== PAM16 – Mitochondrial import inner membrane translocase subunit TIM16 in Candida albicans ==

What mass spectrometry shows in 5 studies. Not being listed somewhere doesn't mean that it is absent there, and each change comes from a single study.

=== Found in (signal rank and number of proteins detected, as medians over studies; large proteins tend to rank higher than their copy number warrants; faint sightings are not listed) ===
- cultured cells — no. 1800 of 3600 (3 studies, 730 to 1800)
- bone marrow-derived macrophages (Mus musculus with Candida albicans) — no. 4700 of 9300 (1 study)

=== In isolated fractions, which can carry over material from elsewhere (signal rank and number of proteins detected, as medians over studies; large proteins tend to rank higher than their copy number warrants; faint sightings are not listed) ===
- cultured cells, mitochondria — no. 570 of 2000 (1 study)